# Saccharomyces cerevisiae RGP1, Guanine nucleotide exchange factor subunit RGP1

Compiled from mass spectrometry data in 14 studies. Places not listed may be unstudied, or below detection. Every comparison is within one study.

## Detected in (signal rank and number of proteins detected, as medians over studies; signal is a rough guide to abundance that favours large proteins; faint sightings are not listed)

• cultured cells  #2000 of 3800 (12 studies, middle half 1700 to 2300)

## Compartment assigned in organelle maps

• golgi apparatus  yeast cells
• Golgi apparatus  yeast cells

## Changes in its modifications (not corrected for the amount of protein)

• S354 phosphorylation (P16664): Saccharomyces cerevisiae BY4741 cells | starvation vs exponential growth | 8.5-fold lower (n=2)
• S357 phosphorylation (P16664): Saccharomyces cerevisiae cells grown in synthetic dextrose complete medium | rapamycin for 1 h vs untreated, in npr1 deletion cells | 1.8-fold lower (n=3)
• S357 phosphorylation (P16664): Saccharomyces cerevisiae BY4741 cells | starvation vs exponential growth | quantified only in Exponential (n=2)
• S363 phosphorylation (P16664): Saccharomyces cerevisiae BY4741 cells | starvation vs exponential growth | 5.7-fold lower (n=2)
• S364 phosphorylation (P16664): Saccharomyces cerevisiae BY4741 cells | starvation vs exponential growth | 9.3-fold lower (n=2)
• T352 phosphorylation (P16664): Saccharomyces cerevisiae cells grown in synthetic dextrose complete medium | rapamycin for 1 h vs untreated, in npr1 deletion cells | 2-fold lower (n=3)